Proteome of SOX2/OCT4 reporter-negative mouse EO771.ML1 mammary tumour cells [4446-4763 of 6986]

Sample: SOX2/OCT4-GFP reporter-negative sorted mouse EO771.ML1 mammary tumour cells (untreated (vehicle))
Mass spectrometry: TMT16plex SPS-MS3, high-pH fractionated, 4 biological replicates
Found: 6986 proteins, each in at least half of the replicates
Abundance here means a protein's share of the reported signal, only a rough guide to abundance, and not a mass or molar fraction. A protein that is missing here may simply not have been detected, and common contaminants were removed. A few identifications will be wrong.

Mrpl4, Large ribosomal subunit protein uL4m [Q9DCU6]	47 ppm
Abl1, Tyrosine-protein kinase ABL1 [P00520]	47 ppm
Camk1, Calcium/calmodulin-dependent protein kinase I [Q3UY68]	47 ppm
Gripap1, GRIP1-associated protein 1 [A2AEW8]	47 ppm
Kat8, Histone acetyltransferase KAT8 [Q9D1P2]	47 ppm
Clp1, Polyribonucleotide 5'-hydroxyl-kinase Clp1 [Q99LI9]	47 ppm
Oma1, Metalloendopeptidase OMA1, mitochondrial [Q9D8H7]	47 ppm
9530068E07Rik, RIKEN cDNA 9530068E07 gene [A0A0A0MQD4]	47 ppm
Ifitm3, Interferon-induced transmembrane protein 3 [Q9CQW9]	47 ppm
Hira, Protein HIRA [Q61666]	47 ppm
Emb, Uncharacterized protein [Q3UFK0]	47 ppm
H1-1, Histone H1.1 [P43275]	47 ppm
Ldlrap1, Low density lipoprotein receptor adapter protein 1 [Q8C142]	47 ppm
Aldoc, Fructose-bisphosphate aldolase C [P05063]	47 ppm
Eml3, Echinoderm microtubule-associated protein-like 3 [Q8VC03]	47 ppm
Atpsckmt, ATP synthase subunit C lysine N-methyltransferase [Q9D1Z3]	47 ppm
Fzr1, WD_REPEATS_REGION domain-containing protein [Q3U2B8]	47 ppm
Zfyve19, Abscission/NoCut checkpoint regulator [Q9DAZ9]	47 ppm
Prcc, Papillary Renal Cell carcinoma (Translocation-associated) [Q9EQC8]	47 ppm
Mrpl57, Large ribosomal subunit protein mL63 [Q9CQF8]	47 ppm
Fdft1, Uncharacterized protein [Q3TS40]	47 ppm
Mrpl24, Large ribosomal subunit protein uL24m [Q9CQ06]	47 ppm
Cfap20, Cilia- and flagella-associated protein 20 [Q8BTU1]	47 ppm
Mis18bp1, Mis18-binding protein 1 [Q80WQ8]	47 ppm
Ssu72, RNA polymerase II subunit A C-terminal domain phosphatase SSU72 [Q9CY97]	47 ppm
Tor1a, Torsin-1A [Q9ER39]	47 ppm
Sema4b, Semaphorin-4B [Q62179]	47 ppm
Mettl1, tRNA (guanine-N(7)-)-methyltransferase [Q9Z120]	47 ppm
Tep1, Telomerase protein component 1 [P97499]	47 ppm
Taf6l, TAF6-like RNA polymerase II p300/CBP-associated factor-associated factor 65 kDa subunit 6L [Q8R2K4]	47 ppm
Ibtk, Inhibitor of Bruton tyrosine kinase [Q6ZPR6]	47 ppm
Ubl7, Ubiquitin-like 7 (Bone marrow stromal cell-derived) [Q52L66]	46 ppm
Nfil3, Nuclear factor interleukin-3-regulated protein [O08750]	46 ppm
Iqce, IQ domain-containing protein E [Q6PCQ0]	46 ppm
Gins1, DNA replication complex GINS protein PSF1 [Q9CZ15]	46 ppm
Pwwp3a, PWWP domain-containing DNA repair factor 3A [Q6DID5]	46 ppm
Dus1l, tRNA-dihydrouridine(16/17) synthase [NAD(P)(+)]-like [Q8C2P3]	46 ppm
Emg1, EMG1 nucleolar protein homolog (S. cerevisiae), isoform CRA_a [Q542P8]	46 ppm
Naa30, N-alpha-acetyltransferase 30 [Q8CES0]	46 ppm
Tdp2, Tyrosyl-DNA phosphodiesterase 2 [Q9JJX7]	46 ppm
Clcn5, H(+)/Cl(-) exchange transporter 5 [Q9WVD4]	46 ppm
Haus2, HAUS augmin-like complex subunit 2 [Q9CQS9]	46 ppm
Morf4l2, MRG domain-containing protein [Q3U6G8]	46 ppm
Qsox2, Sulfhydryl oxidase 2 [Q3TMX7]	46 ppm
Bicra, BRD4-interacting chromatin-remodeling complex-associated protein [F8VPZ9]	46 ppm
Nup62, Nsp1_C domain-containing protein [Q3UDG5]	46 ppm
Ccdc12, Coiled-coil domain-containing protein 12 [Q8R344]	46 ppm
Etnk1, Ethanolamine kinase 1 [Q9D4V0]	46 ppm
Kansl1, KAT8 regulatory NSL complex subunit 1 [Q80TG1]	46 ppm
Tbp, TATA box binding protein, isoform CRA_a [Q6RI65]	46 ppm
Rad51ap1, RAD51-associated protein 1 [A0A0R4J1G4]	46 ppm
Spcs1, Signal peptidase complex subunit 1 [A0A2I3BRW0]	46 ppm
Prkra, Interferon-inducible double-stranded RNA-dependent protein kinase activator A [Q9WTX2]	46 ppm
Naa20, N-alpha-acetyltransferase 20 [P61600]	46 ppm
Yju2, Splicing factor YJU2 [Q9D6J3]	46 ppm
Necap2, Adaptin ear-binding coat-associated protein 2 [Q9D1J1]	46 ppm
H2afy2, Histone H2A [Q9CTR1]	46 ppm
3110003A17Rik, Costars family protein ABRACL [E9QMV2]	46 ppm
Ube2d2a, E2 ubiquitin-conjugating enzyme [Q3UT95]	46 ppm
Tm7sf3, Transmembrane 7 superfamily member 3 [Q9CRG1]	46 ppm
Znf787, Zinc finger protein 787 [Q8BIF9]	46 ppm
Chp1, Calcineurin B homologous protein 1 [P61022]	46 ppm
A630001G21Rik, MCG8524, isoform CRA_c [Q8C9T1]	46 ppm
ND4, NADH-ubiquinone oxidoreductase chain 4 [A0A023J654]	46 ppm
Dhx40, Probable ATP-dependent RNA helicase DHX40 [Q6PE54]	46 ppm
Tmem9, Proton-transporting V-type ATPase complex assembly regulator TMEM9 [Q9CR23]	46 ppm
Tnfrsf1b, Tumor necrosis factor receptor superfamily member 1B [P25119]	46 ppm
Med29, Mediator of RNA polymerase II transcription subunit 29 [Q9DB91]	46 ppm
Erbb2, Receptor tyrosine-protein kinase erbB-2 [P70424]	46 ppm
Hbbt1, Beta-globin [A8DUN2]	46 ppm
Ift22, Intraflagellar transport protein 22 homolog [Q9DAI2]	46 ppm
Lrrc8c, Volume-regulated anion channel subunit LRRC8C [Q8R502]	46 ppm
Ndufaf5, Arginine-hydroxylase NDUFAF5, mitochondrial [A2APY7]	46 ppm
Sf3b5, Splicing factor 3B subunit 5 [Q923D4]	46 ppm
Rmnd5a, E3 ubiquitin-protein ligase RMND5A [Q80YQ8]	46 ppm
Wdr45, WD repeat domain phosphoinositide-interacting protein 4 [A2AEV5]	46 ppm
Serpinf1, Pigment epithelium-derived factor [P97298]	46 ppm
Qtrt1, Queuine tRNA-ribosyltransferase catalytic subunit 1 [Q9JMA2]	45 ppm
Obi1, ORC ubiquitin ligase 1 [Q8K2Y0]	45 ppm
Phf21a, PHD finger protein 21A [E9PV92]	45 ppm
Fas, Tumor necrosis factor receptor superfamily member 6 [A0A494BBP5]	45 ppm
Copz1, Coatomer subunit zeta [Q542M2]	45 ppm
Ccs, Copper chaperone for superoxide dismutase [Q9WU84]	45 ppm
Ubl3, Ubiquitin-like protein 3 [Q9Z2M6]	45 ppm
Steap1, Dudulin [Q924Z2]	45 ppm
Tmem192, Transmembrane protein 192 [Q9CXT7]	45 ppm
Rpap1, RNA polymerase II-associated protein 1 [Q80TE0]	45 ppm
Ube2h, Ubiquitin-conjugating enzyme E2 H [E9Q3U1]	45 ppm
Tecr, Gpsn2 protein [Q52L67]	45 ppm
Ppp6r1, SAPS domain family, member 1 [B2RUA5]	45 ppm
Nr2f2, Uncharacterized protein [Q3UST6]	45 ppm
Mcur1, Mitochondrial calcium uniporter regulator 1 [Q9CXD6]	45 ppm
Gins3, DNA replication complex GINS protein PSF3 [Q9CY94]	45 ppm
Csnk1g3, Casein kinase I isoform gamma-3 [A0A494BAP2]	45 ppm
Vps37c, Vacuolar protein sorting-associated protein 37C [Q8R105]	45 ppm
Lrrc57, Uncharacterized protein [Q9CSK4]	45 ppm
Smad5, Mothers against decapentaplegic homolog 5 [P97454]	45 ppm
Ociad2, OCIA domain-containing protein 2 [Q9D8W7]	45 ppm
Nfib, Nuclear factor 1 [I7HIP8]	45 ppm
Bsdc1, BSD domain-containing protein 1 [Q80Y55]	45 ppm
Pygo2, Pygopus 2 [Q80V76]	45 ppm
Xrcc4, DNA repair protein XRCC4 [A0A0R4J024]	45 ppm
Traf3ip1, TRAF3-interacting protein 1 [A0A087WQD8]	45 ppm
Vma22, Vacuolar ATPase assembly protein VMA22 [Q8VE99]	45 ppm
Rnf123, E3 ubiquitin-protein ligase RNF123 [Q5XPI3]	45 ppm
Lmtk2, Serine/threonine-protein kinase LMTK2 [Q3TYD6]	45 ppm
Ezh1, Histone-lysine N-methyltransferase EZH1 [A0A0R4J1C0]	45 ppm
Coil, Coilin [E9Q284]	45 ppm
Ndufaf3, NADH dehydrogenase [ubiquinone] 1 alpha subcomplex assembly factor 3 [Q9JKL4]	45 ppm
Rfk, Riboflavin kinase [Q8CFV9]	45 ppm
Slc25a15, Solute carrier family 25 (Mitochondrial carrier ornithine transporter), member 15, isoform CRA_b [Q543E2]	45 ppm
Ebag9, Receptor-binding cancer antigen expressed on SiSo cells [Q9D0V7]	45 ppm
I830012O16Rik, Interferon-induced protein with tetratricopeptide repeats 3B [E9PV48]	44 ppm
Mtmr6, Phosphatidylinositol-3,5-bisphosphate 3-phosphatase MTMR6 [Q8VE11]	44 ppm
Lbr, Delta(14)-sterol reductase LBR [Q3U9G9]	44 ppm
Desi1, Desumoylating isopeptidase 1 [Q9CQT7]	44 ppm
Rnf149, E3 ubiquitin-protein ligase RNF149 [Q3U2C5]	44 ppm
Eef1akmt4, EEF1A lysine methyltransferase 4 [P0DPE0]	44 ppm
Ankib1, RBR-type E3 ubiquitin transferase [B2RX15]	44 ppm
Psme3ip1, PSME3-interacting protein [Q91WE2]	44 ppm
Use1, Vesicle transport protein USE1 [E9Q496]	44 ppm
Mrpl49, Large ribosomal subunit protein mL49 [Q9CQ40]	44 ppm
Psmg3, Proteasome assembly chaperone 3 [Q9CZH3]	44 ppm
Phc1, Polyhomeotic-like protein 1 [Q64028]	44 ppm
Gdpd1, Lysophospholipase D GDPD1 [Q9CRY7]	44 ppm
Phf10, PHD finger protein 10 [Q9D8M7]	44 ppm
Prrx1, Paired mesoderm homeobox protein 1 [G3UZ44]	44 ppm
Mrpl44, Large ribosomal subunit protein mL44 [Q9CY73]	44 ppm
Nudt2, Nudix hydrolase domain-containing protein [Q3V1C8]	44 ppm
Rnf114, E3 ubiquitin-protein ligase RNF114 [Q9ET26]	44 ppm
Tmem65, Transmembrane protein 65 [Q4VAE3]	44 ppm
Cetn2, Centrin-2 [Q9R1K9]	44 ppm
Agfg2, Arf-GAP domain and FG repeat-containing protein 2 [Q3TBU7]	44 ppm
Hif1an, Hypoxia-inducible factor 1-alpha inhibitor [Q8BLR9]	44 ppm
Abhd4, (Lyso)-N-acylphosphatidylethanolamine lipase [Q8C0M2]	44 ppm
Nacc1, Nucleus accumbens-associated protein 1 [Q7TSZ8]	44 ppm
Pno1, RNA-binding protein PNO1 [Q9CPS7]	44 ppm
Fbxo7, F-box only protein 7 [Q3U7U3]	44 ppm
Mphosph6, M-phase phosphoprotein 6 [Q9D1Q1]	44 ppm
Mmab, Corrinoid adenosyltransferase MMAB [Q9D273]	44 ppm
Gramd4, GRAM domain-containing protein 4 [Q8CB44]	44 ppm
Fbxo4, F-box only protein 4 [Q8CHQ0]	44 ppm
Eaf1, ELL-associated factor 1 [Q9D4C5]	44 ppm
Casp1, Caspase-1 [P29452]	44 ppm
Tmem168, Transmembrane protein 168 [Q91VX9]	44 ppm
Ap3m2, AP-3 complex subunit mu-2 [Q8R2R9]	44 ppm
Acot13, Acyl-coenzyme A thioesterase 13 [Q9CQR4]	44 ppm
Rnf126, RING-type domain-containing protein [Q3U3G2]	44 ppm
Bak1, Bcl-2 homologous antagonist/killer [O08734]	44 ppm
Maip1, m-AAA protease-interacting protein 1, mitochondrial [Q8BHE8]	44 ppm
Dhrs7b, Dehydrogenase/reductase SDR family member 7B [I7DM66]	44 ppm
Fnip1, Folliculin-interacting protein 1 [Q68FD7]	44 ppm
Rabggtb, Geranylgeranyl transferase type-2 subunit beta [Q3TVF4]	44 ppm
Syde1, Rho GTPase-activating protein SYDE1 [G3X960]	43 ppm
Zc3h7a, C3H1-type domain-containing protein [Q3UBH9]	43 ppm
Irf3, IRF tryptophan pentad repeat domain-containing protein [Q3UJM9]	43 ppm
Hnrnph3, Heterogeneous nuclear ribonucleoprotein H3 [D3Z3N4]	43 ppm
Luzp4, Leucine zipper protein 4 [L7N278]	43 ppm
Acyp1, Acylphosphatase [E9QJT5]	43 ppm
Rab43, Ras-related protein Rab-43 [Q8CG50]	43 ppm
Mapkap1, Target of rapamycin complex 2 subunit MAPKAP1 [Q8BKH7]	43 ppm
Atf6, Cyclic AMP-dependent transcription factor ATF-6 alpha [F6VAN0]	43 ppm
Evi5, Ecotropic viral integration site 5 protein [P97366]	43 ppm
Gbp3, Guanylate-binding protein 3 [Q61107]	43 ppm
Crocc, Rootletin [Q8CJ40]	43 ppm
Ablim1, Actin-binding LIM protein 1 [E9QK41]	43 ppm
Coq3, Ubiquinone biosynthesis O-methyltransferase, mitochondrial [Q3UQM8]	43 ppm
Dhx34, DEAH (Asp-Glu-Ala-His) box polypeptide 34 [Q66JM5]	43 ppm
Cibar1, CBY1-interacting BAR domain-containing protein 1 [Q8BP22]	43 ppm
Cdh13, Cadherin 13 [Q8VDK4]	43 ppm
Rabl2, Rab-like protein 2A [E9Q9D5]	43 ppm
Ccdc6, Coiled-coil domain-containing protein 6 [D3YZP9]	43 ppm
Lzic, Protein LZIC [Q8K3C3]	43 ppm
Cenps, Centromere protein S [Q9D084]	43 ppm
Fyttd1, UAP56-interacting factor [Q91Z49]	43 ppm
Wipf1, WAS/WASL-interacting protein family member 1 [Q8K1I7]	43 ppm
Tmem263, Transmembrane protein 263 [Q9DAM7]	43 ppm
Sirt1, Sir2alpha [Q53Z05]	43 ppm
Scarb1, Scavenger receptor class B member 1 [Q61009]	43 ppm
Ccnb2, Cyclin N-terminal domain-containing protein [Q9CYU2]	43 ppm
Mob2, MOB kinase activator 2 [A0A1B0GR18]	43 ppm
Tbc1d25, TBC1 domain family member 25 [A1A5B6]	43 ppm
Dhx57, Putative ATP-dependent RNA helicase DHX57 [Q6P5D3]	43 ppm
Ppp1r12b, Protein phosphatase 1 regulatory subunit 12B [A0A571BGD8]	43 ppm
Rer1, Protein RER1 [Q9CQU3]	43 ppm
Cln5, Ceroid-lipofuscinosis, neuronal 5 [B2RUP8]	43 ppm
Fbxo11, F-box only protein 11 [Q7TPD1]	43 ppm
Pvr, Poliovirus receptor [Q8K094]	43 ppm
Nsmaf, Uncharacterized protein [Q8C7M6]	43 ppm
Selenot, Thioredoxin reductase-like selenoprotein T [P62342]	43 ppm
Armc9, LisH domain-containing protein ARMC9 [Q9D2I5]	43 ppm
Cst3, Cystatin domain-containing protein [Q3U5K7]	42 ppm
Lin7c, Protein lin-7 homolog C [O88952]	42 ppm
Pnkd, Probable thioesterase PNKD [Q69ZP3]	42 ppm
Atp6v1g1, V-type proton ATPase subunit G [Q5HZY7]	42 ppm
Slc39a14, Metal cation symporter ZIP14 [Q75N73]	42 ppm
Ccdc21, Centrosomal protein of 85 kDa [A2A9K3]	42 ppm
Ube4a, Ube4a protein [I6L960]	42 ppm
Sfxn2, Sidoreflexin [Q3UC14]	42 ppm
Gusb, Beta-glucuronidase [P12265]	42 ppm
Zfyve9, Zinc finger FYVE domain-containing protein [A2A8R0]	42 ppm
Samd4a, Protein Smaug homolog 1 [Q8CBY1]	42 ppm
Pkp4, Plakophilin-4 [A2AS45]	42 ppm
Slc25a1, Tricarboxylate transport protein, mitochondrial [Q8JZU2]	42 ppm
Fmc1, Protein FMC1 homolog [Q9CR13]	42 ppm
Trim65, E3 ubiquitin-protein ligase TRIM65 [Q8BFW4]	42 ppm
Hsf1, Heat shock factor protein 1 [A0A2R8W6L8]	42 ppm
Erg28, Ergosterol biosynthetic protein 28 homolog [Q9ERY9]	42 ppm
Gtf2h4, General transcription factor IIH subunit 4 [O70422]	42 ppm
8030462N17Rik, RIKEN cDNA 8030462N17 gene [Q0VAW6]	42 ppm
Pfkfb3, 6-phosphofructo-2-kinase/fructose-2, 6-biphosphatase 3 splice variant 2 [A7UAK5]	42 ppm
Arhgap9, Rho GTPase-activating protein 9 [Q78T58]	42 ppm
Sgo1, Shugoshin 1 [Q9CXH7]	42 ppm
Tmppe, Transmembrane protein with metallophosphoesterase domain [D3Z286]	42 ppm
Mcm10, Protein MCM10 homolog [Q0VBD2]	42 ppm
R3hcc1, R3H and coiled-coil domain-containing protein 1 [Q8BSI6]	42 ppm
Gpx8, Probable glutathione peroxidase 8 [Q9D7B7]	42 ppm
Commd8, COMM domain containing 8 [Q4QQP1]	42 ppm
Casp6, Uncharacterized protein [Q9D089]	42 ppm
Dffa, DNAation factor, alpha subunit [Q8C535]	42 ppm
Gosr2, Golgi SNAP receptor complex member 2 [A2A9I0]	42 ppm
Dusp3, Dual specificity protein phosphatase [B1AQF4]	42 ppm
Golga7, Golgin subfamily A member 7 [Q91W53]	42 ppm
Slc5a6, Sodium-dependent multivitamin transporter [Q5U4D8]	42 ppm
Ginm1, Glycoprotein integral membrane protein 1 [Q3UN36]	42 ppm
Tle4, Uncharacterized protein [Q3UY41]	42 ppm
Ints10, Integrator complex subunit 10 [Q8K2A7]	42 ppm
Srsf10, RRM domain-containing protein [Q3UDH7]	42 ppm
Dtd2, D-aminoacyl-tRNA deacylase 2 [Q8BHA3]	42 ppm
Tmem63a, Mechanosensitive cation channel TMEM63A [Q91YT8]	42 ppm
Eapp, Uncharacterized protein [Q3UM97]	42 ppm
Oxr1, Oxidation resistance protein 1 [E9Q0A7]	42 ppm
Slc25a46, Mitochondrial outer membrane protein SLC25A46 [Q9CQS4]	42 ppm
Ciao3, Cytosolic iron-sulfur assembly component 3 [Q7TMW6]	42 ppm
Nudt21, Cleavage and polyadenylation specificity factor subunit 5 [Q9CQF3]	42 ppm
Vamp3, Vesicle-associated membrane protein 3 [P63024]	42 ppm
Aven, Aven protein [Q496R6]	42 ppm
ATP6, ATP synthase subunit a [Q7JD01]	42 ppm
Gtpbp10, GTP-binding protein 10 [F8WHJ2]	42 ppm
Slc38a2, Sodium-coupled neutral amino acid symporter 2 [Q8CFE6]	42 ppm
Plbd2, Putative phospholipase B-like 2 [Q3TCN2]	41 ppm
Mrps12, Small ribosomal subunit protein uS12m [O35680]	41 ppm
Daglb, Diacylglycerol lipase-beta [Q91WC9]	41 ppm
Pls1, Plastin-1 [Q3V0K9]	41 ppm
Fam107b, Protein FAM107B [H3BLM7]	41 ppm
Ogg1, N-glycosylase/DNA lyase [O08760]	41 ppm
Srrm1, Serine/arginine repetitive matrix protein 1 [E9PUK6]	41 ppm
Tfap2a, Transcription factor AP-2, alpha, isoform CRA_e [A0A286YD43]	41 ppm
Tfb1m, Dimethyladenosine transferase 1, mitochondrial [Q8JZM0]	41 ppm
Map3k2, Mitogen-activated protein kinase kinase kinase 2 [G5E8L8]	41 ppm
Ncbp2, Nuclear cap-binding protein subunit 2 [Q9CQ49]	41 ppm
Tpcn1, Uncharacterized protein [Q3UV38]	41 ppm
Spry2, Sprouty homolog 2 (Drosophila) [B2RS85]	41 ppm
Usf1, USF1 protein [O09135]	41 ppm
Gid8, Glucose-induced degradation protein 8 homolog [Q9D7M1]	41 ppm
Tmem41b, Transmembrane protein 41B [Q8K1A5]	41 ppm
Pym1, Partner of Y14 and mago [Q8CHP5]	41 ppm
Nufip1, FMR1-interacting protein NUFIP1 [Q9QXX8]	41 ppm
Mrpl30, Large ribosomal subunit protein uL30m [Q9D7N6]	41 ppm
Vrk2, Serine/threonine-protein kinase VRK2 [Q8BN21]	41 ppm
Tsr2, Pre-rRNA-processing protein TSR2 homolog [H7BWY8]	41 ppm
Zdhhc5, Palmitoyltransferase ZDHHC5 [Q8VDZ4]	41 ppm
Taok2, Serine/threonine-protein kinase TAO2 [Q6ZQ29]	41 ppm
Cdca3, Cell division cycle-associated protein 3 [Q99M54]	41 ppm
Psd4, PH and SEC7 domain-containing protein 4 [Q8BLR5]	41 ppm
Cpsf3l, Integrator complex subunit 11 [A8Y5J3]	41 ppm
Hax1, HCLS1-associated protein X-1 [A0A0G2JDP0]	41 ppm
Cwc27, Spliceosome-associated protein CWC27 homolog [Q3TKY6]	41 ppm
Myadm, Myadm protein [Q0VE46]	41 ppm
Fntb, Protein farnesyltransferase subunit beta [D3YWJ4]	41 ppm
Eci2, Enoyl-CoA delta isomerase 2 [Q9WUR2]	41 ppm
Fut8, Alpha-(1,6)-fucosyltransferase [Q9WTS2]	41 ppm
Elp6, Elongator complex protein 6 [Q8BK75]	41 ppm
Rufy3, Protein RUFY3 [A0A0G2JFT8]	41 ppm
Ccdc50, Coiled-coil domain-containing protein 50 [F6UK66]	41 ppm
Szrd1, SUZ domain-containing protein 1 [A2AA85]	41 ppm
Mcl1, Induced myeloid leukemia cell differentiation protein Mcl-1 homolog [P97287]	41 ppm
Mgst1, Microsomal glutathione S-transferase 1 [Q91VS7]	41 ppm
Rtn3, Reticulon-3 [Q9ES97]	41 ppm
Apoo, MICOS complex subunit Mic26 [Q9DCZ4]	41 ppm
Mettl17, Methyltransferase-like protein 17, mitochondrial [E9Q7K9]	41 ppm
Emsy, BRCA2-interacting transcriptional repressor EMSY [Q8BMB0]	41 ppm
Nup35, Nucleoporin NUP35 [Q8R4R6]	41 ppm
Vkorc1l1, Vitamin K epoxide reductase complex subunit 1-like protein 1 [Q6TEK5]	41 ppm
Mrpl53, Large ribosomal subunit protein mL53 [Q9D1H8]	41 ppm
Tma7-ps, Coiled-coil domain containing 72 [Q14A47]	41 ppm
Amotl1, Angiomotin-like protein 1 [Q9D4H4]	41 ppm
Fads1, Acyl-CoA (8-3)-desaturase [Q920L1]	41 ppm
Usp27x, Ubiquitin carboxyl-terminal hydrolase [C4IXT3]	41 ppm
Pdlim4, PDZ and LIM domain protein 4 [P70271]	41 ppm
Tnks, Poly [ADP-ribose] polymerase tankyrase-1 [Q6PFX9]	41 ppm
Emilin1, Uncharacterized protein [Q3UUU0]	41 ppm
Uqcrq, Cytochrome b-c1 complex subunit 8 [Q9CQ69]	41 ppm
Nelfcd, Negative elongation factor D [Q922L6]	41 ppm
Tyw5, tRNA wybutosine-synthesizing protein 5 [A2RSX7]	41 ppm
Mysm1, Deubiquitinase MYSM1 [Q69Z66]	41 ppm
Msra, Mitochondrial peptide methionine sulfoxide reductase [Q9D6Y7]	41 ppm
Kctd5, MKIAA4250 protein [Q6ZQH5]	40 ppm
Aptx, Aptx protein [Q6IR21]	40 ppm
Odc1, Ornithine decarboxylase [P00860]	40 ppm
Urod, Uroporphyrinogen decarboxylase [P70697]	40 ppm
Pycr1, Pyrroline-5-carboxylate reductase 1, mitochondrial [Q922W5]	40 ppm
Acad8, Isobutyryl-CoA dehydrogenase, mitochondrial [D3YTT4]	40 ppm
Alkbh5, RNA demethylase ALKBH5 [Q3TSG4]	40 ppm
5730455P16Rik, RIKEN cDNA 5730455P16 gene [J3KMQ6]	40 ppm
Itga3, Integrin alpha-3 [Q62470]	40 ppm
9130401M01Rik, Uncharacterized protein C8orf76 homolog [Q9D2X8]	40 ppm
Cyr61, Cysteine rich protein 61 [Q3TX21]	40 ppm
Rps19bp1, Active regulator of SIRT1 [Q8C6B9]	40 ppm
Kdm4a, Lysine-specific demethylase 4A [Q8BW72]	40 ppm
Phf5a, PHD finger-like domain-containing protein 5A [P83870]	40 ppm
Hgfac, Hepatocyte growth factor activator [Q8VCS4]	40 ppm
Agfg1, Arf-GAP domain and FG repeat-containing protein 1 [A0A087WNV1]	40 ppm
Tmem230, Transmembrane protein 230 [Q8CIB6]	40 ppm
Clk3, Dual specificity protein kinase CLK3 [O35492]	40 ppm
Depdc7, DEP domain-containing protein 7 [Q91WS7]	40 ppm
Unc119b, Protein unc-119 homolog B [Q8C4B4]	40 ppm
Trpc4ap, Short transient receptor potential channel 4-associated protein [Q9JLV2]	40 ppm